sub1 Activated RNA polymerase II transcriptional coactivator p15 in Danio rerio

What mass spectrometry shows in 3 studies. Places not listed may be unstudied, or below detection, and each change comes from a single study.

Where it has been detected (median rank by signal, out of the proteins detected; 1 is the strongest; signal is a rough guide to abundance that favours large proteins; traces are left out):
* embryo: #1500 of 7700 (1 study)
* larva: #1400 of 6000 (1 study)
* liver: #1400 of 5200 (1 study)